**Homo sapiens DNA-directed RNA polymerase III subunit RPC3 (POLR3C) (entries 1 to 212 of 425)**

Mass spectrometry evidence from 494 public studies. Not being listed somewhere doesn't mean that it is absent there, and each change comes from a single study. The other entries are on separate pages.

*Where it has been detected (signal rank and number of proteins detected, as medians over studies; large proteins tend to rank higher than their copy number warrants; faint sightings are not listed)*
- VL-17A cells  no. 260 of 6100 (1 study)
- fibroblasts (Homo sapiens with Human betaherpesvirus 5)  no. 1500 of 6900 (1 study)
- Flp-In T-REx 293 cells  no. 1700 of 8300 (1 study)
- GSC456 glioblastoma stem cells  no. 1600 of 7000 (1 study)
- cervical squamous cell carcinoma cells  no. 1800 of 6300 (1 study)
- HEK293 Flp-In cells  no. 2200 of 8400 (1 study)
- QBI-293 cells  no. 2000 of 7000 (1 study)
- SK-MEL-147 cells  no. 2200 of 8000 (1 study)
- A375R cells  no. 1900 of 5600 (1 study)
- KBM-7 cells  no. 2200 of 7500 (1 study)
- AsPC-1 cells  no. 2100 of 6700 (1 study)
- A549 cells (Homo sapiens with Influenza A virus)  no. 2500 of 8800 (2 studies, 2500 to 2600)
- NALM-6 cells  no. 2500 of 8100 (1 study)
- SK-MEL-28 cells  no. 2900 of 11000 (1 study)
- 1321N1 cells  no. 2900 of 11000 (1 study)
- melanoma cells  no. 2400 of 7400 (1 study)
- TEX cells  no. 2300 of 6800 (1 study)
- Hs 578T cells  no. 2200 of 5500 (1 study)
- SNU-C5 cells (Homo sapiens with Escherichia coli)  no. 2800 of 9100 (1 study)
- OV81.2 cells  no. 2500 of 7200 (1 study)
- SaOS-2 cells  no. 2500 of 7000 (1 study)
- A673 cells  no. 2400 of 6300 (1 study)
- SEM cells  no. 2700 of 8100 (1 study)
- NCI-H929 cells  no. 2800 of 8500 (1 study)
- MelJuSo cells  no. 2500 of 6700 (1 study)
- SNU-C5 cells  no. 2700 of 8000 (1 study)
- iPSC-derived dopaminergic neurons  no. 2900 of 8800 (1 study)
- LS180 cells  no. 3300 of 11000 (1 study)
- A375 cells  no. 2400 of 5900 (12 studies, middle half 2200 to 2900)
- T-REx-293 cells  no. 2700 of 7100 (2 studies, 2200 to 3100)
- hESC-derived organoids  no. 2700 of 7200 (1 study)
- HL-60 cells  no. 2400 of 5500 (4 studies, 1500 to 3400)
- LP-1 cells  no. 2900 of 8100 (1 study)
- NCI-H1975 cells  no. 2900 of 7900 (1 study)
- osteosarcoma cells  no. 2700 of 7100 (1 study)
- cultured cancer cells  no. 3000 of 8300 (1 study)
- JJN-3 cells  no. 3000 of 8400 (1 study)
- bone marrow stromal stem cells  no. 2000 of 3700 (1 study)
- LX-2 cells  no. 2800 of 7300 (2 studies, 2700 to 2900)
- medulloblastoma tumor  no. 3000 of 8300 (1 study)
- BLM cells  no. 2900 of 7700 (1 study)
- T-ALL cells  no. 2900 of 7500 (1 study)
- HEK293T cells  no. 2600 of 5800 (33 studies, middle half 2100 to 3000)
- HEK293T cells (Homo sapiens with Severe acute respiratory syndrome coronavirus 2)  no. 2400 of 5200 (1 study)
- trophectoderm-like cells  no. 3100 of 8600 (1 study)
- ES-2 cells  no. 2300 of 4800 (1 study)
- OCI-Ly1 cells  no. 3000 of 7900 (1 study)
- HAP1 cells  no. 2900 of 7100 (9 studies, middle half 2700 to 3400)
- OPM-2 cells  no. 3100 of 8100 (1 study)
- Ewing sarcoma xenograft tumors (Homo sapiens with Mus musculus)  no. 2600 of 5600 (1 study)
- iPS cells  no. 2300 of 4300 (3 studies, 2200 to 3600)
- cultured breast cell line  no. 2900 of 6900 (1 study)
- Huh1 cells  no. 2600 of 5900 (2 studies, 2300 to 2900)
- T cells  no. 2300 of 4400 (1 study)
- SK-MEL-2 cells  no. 2800 of 6600 (1 study)
- DU145 cells  no. 2700 of 6200 (2 studies, 2400 to 3100)
- K562 cells  no. 2900 of 6900 (17 studies, middle half 2000 to 3500)
- HCT116 cells  no. 2800 of 6500 (20 studies, middle half 2600 to 3400)
- induced pluripotent stem cells  no. 3100 of 7700 (13 studies, middle half 2900 to 3900)
- U1 cells (Homo sapiens with Human immunodeficiency virus 1)  no. 2800 of 6400 (1 study)
- MCF-7 cells  no. 2900 of 6900 (15 studies, middle half 2700 to 3400)
- MFM223 and MDA-MB-231 cells  no. 3000 of 6900 (1 study)
- Flp-In 293 cells  no. 3100 of 7700 (1 study)
- HMC3 cells  no. 3200 of 8200 (1 study)
- Expi293F cells  no. 2100 of 3400 (1 study)
- giant cell tumor of bone cells  no. 3000 of 7000 (1 study)
- KYSE-270 cells  no. 3300 of 8300 (1 study)
- UM-UC-3 cells  no. 2600 of 5200 (1 study)
- NB1 cells  no. 3300 of 8300 (2 studies, 2500 to 4100)
- JHOC-5 cells  no. 3000 of 6900 (2 studies, 2400 to 3500)
- medulloblastoma  no. 3200 of 7700 (2 studies, 3000 to 3400)
- A549 cells (Homo sapiens with Human adenovirus C serotype 5)  no. 2700 of 5600 (1 study)
- LN-229 cells  no. 1900 of 2900 (1 study)
- SU.86.86 cells  no. 3200 of 7900 (1 study)
- LS1034 cells  no. 3200 of 7900 (1 study)
- PSN1 cells  no. 3500 of 8900 (1 study)
- PANC-1 cells  no. 3200 of 7800 (3 studies, 2800 to 3700)
- 22Rv1 cells  no. 2800 of 6000 (5 studies, 2700 to 4200)
- HUVEC-CS cells  no. 2800 of 5900 (1 study)
- WaGa cells (Homo sapiens with Merkel cell polyomavirus)  no. 2300 of 4000 (1 study)
- H460 cells  no. 3000 of 6500 (1 study)
- T24 cells  no. 2800 of 5700 (3 studies, 2000 to 3200)
- SUM159PT cells  no. 3000 of 6400 (3 studies, 2600 to 3000)
- TIG-3 cells  no. 3100 of 6700 (1 study)
- OE33 cells  no. 2800 of 5500 (1 study)
- naive pluripotent stem cells  no. 2500 of 4300 (1 study)
- iPSC-derived cardiomyocytes  no. 3500 of 8600 (2 studies, 2300 to 4700)
- neural stem cells  no. 3400 of 8400 (2 studies, 3100 to 3800)
- AML cells  no. 3100 of 6600 (1 study)
- bone marrow plasma cells  no. 2900 of 5900 (1 study)
- BT-549 cells  no. 3200 of 7000 (3 studies, 2500 to 4200)
- embryoid bodies  no. 3200 of 7200 (1 study)
- D283 Med cells  no. 3700 of 9600 (1 study)
- HT-1080 cells  no. 3500 of 8500 (2 studies, 3400 to 3500)
- KM12L4a cells  no. 2800 of 5600 (1 study)
- RCC4 cells  no. 3000 of 6300 (1 study)
- 293T cells (Homo sapiens with Severe acute respiratory syndrome coronavirus 2)  no. 3300 of 7600 (1 study)
- Jurkat cells  no. 3300 of 7500 (9 studies, middle half 3100 to 3500)
- NCI-H1568 cells  no. 3200 of 7200 (1 study)
- SCaBER cells  no. 2800 of 5400 (1 study)
- SK-N-BE(2) cells  no. 3100 of 6600 (2 studies)
- 293T cells  no. 3300 of 7600 (1 study)
- EA.hy926 cells  no. 3400 of 7900 (2 studies, 3000 to 3800)
- colorectal cancer organoids  no. 3100 of 6300 (2 studies, 2700 to 3400)
- CD34+ hematopoietic stem/progenitor cells  no. 3200 of 7000 (1 study)
- lung adenocarcinoma cells  no. 3300 of 7100 (2 studies, 1200 to 5300)
- brain microvascular endothelial cells  no. 3100 of 6300 (2 studies, 2900 to 3200)
- WM239A cells  no. 3300 of 7200 (1 study)
- bone marrow mesenchymal stem cells  no. 3300 of 7100 (1 study)
- HEK293 cells  no. 3300 of 7100 (30 studies, middle half 2400 to 3600)
- JeKo-1 cells  no. 2900 of 5500 (1 study)
- Merkel cell carcinoma xenograft tumor (Homo sapiens with Mus musculus)  no. 4000 of 11000 (1 study)
- H1299 cells  no. 3400 of 7500 (2 studies, 3100 to 3700)
- SK-N-BE(2) cells (Homo sapiens with Human alphaherpesvirus 3)  no. 2900 of 5600 (1 study)
- embryonic stem cells  no. 3500 of 8100 (4 studies, 2700 to 4500)
- SH-SY5Y cells  no. 3400 of 7500 (11 studies, middle half 3200 to 4000)
- mammary epithelial and breast cancer cell lines  no. 2600 of 4300 (1 study)
- Kasumi-1 cells  no. 2600 of 4200 (1 study)
- pancreatic cancer cells  no. 3300 of 7000 (2 studies, 2800 to 3800)
- KM12C cells  no. 3300 of 6800 (1 study)
- U2OS cells  no. 3400 of 7000 (10 studies, middle half 3000 to 3700)
- NCI-H2030 cells  no. 3600 of 7900 (1 study)
- SW480 cells  no. 3300 of 6900 (7 studies, 2400 to 4600)
- PC-3 cells  no. 3400 of 7200 (6 studies, 3300 to 6100)
- BE(2)-C cells  no. 3500 of 7400 (1 study)
- LNCaP cells  no. 3200 of 6400 (4 studies, 2500 to 6000)
- MM.1S cells  no. 3300 of 6800 (5 studies, 3000 to 4400)
- RH36 cells  no. 2600 of 4300 (1 study)
- CHME3 cells  no. 2500 of 3800 (1 study)
- U-937 cells  no. 3200 of 6100 (4 studies, 2800 to 4000)
- KM12SM cells  no. 3300 of 6700 (1 study)
- Caco-2 cells  no. 2900 of 5200 (3 studies, 2100 to 3900)
- HT-29 cells  no. 3900 of 9100 (3 studies, 2500 to 4800)
- AC16 cells (Homo sapiens with Severe acute respiratory syndrome coronavirus 2)  no. 2700 of 4400 (1 study)
- 451Lu cells  no. 2600 of 4000 (1 study)
- HaCaT cells  no. 3900 of 9000 (2 studies, 3800 to 3900)
- MOLT-4 cells  no. 3100 of 5600 (2 studies, 1800 to 4300)
- MEL202 R625G-DEG cells  no. 3700 of 7900 (1 study)
- SW1463 cells  no. 3800 of 8600 (1 study)
- A549 cells  no. 3500 of 7300 (17 studies, middle half 3100 to 4300)
- bladder cancer cell lines  no. 2900 of 4900 (1 study)
- pluripotent stem cells  no. 3100 of 5600 (1 study)
- MCF7 and T47D cells  no. 3600 of 7400 (1 study)
- Ishikawa cells  no. 3500 of 6800 (1 study)
- MDA-MB-231 cells  no. 3300 of 6100 (16 studies, middle half 2600 to 4000)
- MDA-MB-468 cells  no. 4000 of 8800 (2 studies, 3400 to 4500)
- SW620 cells  no. 3600 of 7300 (2 studies, 3500 to 3700)
- THP-1 cells  no. 3300 of 5900 (10 studies, middle half 2600 to 3600)
- BT-20 cells  no. 3800 of 8100 (1 study)
- umbilical vein endothelial cells  no. 3300 of 5900 (2 studies, 2700 to 3900)
- colon organoids  no. 3700 of 7500 (1 study)
- DLD-1 cells  no. 4000 of 8900 (3 studies, 3300 to 5300)
- A549-ACE2 cells  no. 3100 of 5100 (3 studies, 3000 to 3600)
- HCCLM3 cells  no. 3300 of 5800 (1 study)
- OVCAR-8 cells  no. 3500 of 6600 (1 study)
- SNU-423 cells  no. 3500 of 6600 (1 study)
- PLB-985 cells  no. 3300 of 5900 (1 study)
- OECM-1 cells  no. 3500 of 6700 (1 study)
- TT cells  no. 3900 of 8100 (1 study)
- NCI-H23 cells  no. 3400 of 6100 (2 studies, 2400 to 4300)
- prostate cancer cells  no. 4000 of 8400 (2 studies, 3500 to 4400)
- A2780 cells  no. 3700 of 7300 (3 studies, 3200 to 4200)
- RC-K8 cells  no. 3800 of 7800 (1 study)
- A549 cells (Homo sapiens with Simian adenovirus Y25 with Severe acute respiratory syndrome coronavirus 2)  no. 3500 of 6400 (1 study)
- UT-7 cells  no. 3300 of 5900 (1 study)
- telencephalic organoids  no. 3400 of 5900 (1 study)
- cancer cell lines  no. 3600 of 6900 (2 studies, 3500 to 3800)
- NT2-D1 cells  no. 3000 of 4800 (1 study)
- renal proximal tubular epithelial cells (Homo sapiens with BK polyomavirus)  no. 3800 of 7500 (1 study)
- RPMI-8226 cells  no. 3400 of 6200 (2 studies, 2200 to 4700)
- SiHa cells (Homo sapiens with Human papillomavirus type 16)  no. 2700 of 3900 (1 study)
- Ramos cells  no. 3600 of 6700 (2 studies, 2900 to 4300)
- A431 cells  no. 3900 of 8000 (2 studies, 3900 to 4000)
- iPSC-derived midbrain progenitor cells  no. 3600 of 6700 (1 study)
- Huh7 xenograft tumor (Homo sapiens with Mus musculus)  no. 2900 of 4400 (1 study)
- LS174T cells  no. 3400 of 6000 (1 study)
- osteoblasts  no. 3700 of 7100 (1 study)
- stem cell-derived cerebral organoids  no. 3300 of 5600 (1 study)
- AC16 cells  no. 3600 of 6500 (2 studies, 3500 to 3700)
- patient-derived tumoroids  no. 3600 of 6600 (1 study)
- A549-ACE2 cells (Homo sapiens with Severe acute respiratory syndrome coronavirus 2)  no. 3400 of 5700 (2 studies, 3100 to 3600)
- Huh7 cells (Homo sapiens with Severe acute respiratory syndrome coronavirus 2)  no. 3900 of 7600 (1 study)
- blastocyst  no. 3400 of 5800 (1 study)
- OVSAHO cells  no. 3100 of 5000 (1 study)
- Huh7 cells (Homo sapiens with MERS coronavirus)  no. 3700 of 6900 (1 study)
- AGS cells  no. 3600 of 6500 (2 studies, 2800 to 4500)
- mesangial cells  no. 3700 of 6800 (1 study)
- neural progenitor cells  no. 3900 of 7500 (2 studies, 3700 to 4100)
- renal proximal tubular epithelial cells  no. 3900 of 7500 (1 study)
- HMy2.C1R cells  no. 4000 of 7700 (1 study)
- KMS-34 cells  no. 3100 of 4700 (1 study)
- HepG2 cells  no. 4000 of 7800 (12 studies, middle half 3400 to 4200)
- testis  no. 3400 of 5700 (1 study)
- COR-L24 cells  no. 4200 of 8500 (1 study)
- Huh7 cells  no. 3900 of 7600 (7 studies, 3400 to 5100)
- MV4-11 cells  no. 3900 of 7400 (3 studies, 3300 to 4200)
- ARPE-19 cells  no. 4100 of 8300 (1 study)
- KURAMOCHI cells  no. 3200 of 5100 (1 study)
- HCT-15 cells  no. 3300 of 5400 (1 study)
- soleus muscle  no. 3500 of 5800 (1 study)
- MCF10A cells  no. 3900 of 7300 (4 studies, 3600 to 4600)
- induced neurons  no. 4000 of 7600 (3 studies, 2200 to 4700)
- OVCAR-3 cells  no. 4300 of 8700 (2 studies, 4000 to 4600)
- RKO cells  no. 3900 of 7000 (5 studies, 1800 to 4500)
- brain endothelial cells  no. 4300 of 8500 (1 study)
- hTERT RPE-1 cells  no. 4100 of 7800 (2 studies)
- OCI-AML3 cells  no. 3300 of 5100 (2 studies, 2400 to 4200)
- 1BR3-hTERT cells  no. 4000 of 7400 (1 study)
- Hep3B2.1-7 cells  no. 3800 of 6600 (1 study)
- K029A cells  no. 3800 of 6600 (1 study)
- iPSC-derived macrophages  no. 4500 of 9100 (1 study)
- 143B cells  no. 3200 of 4500 (1 study)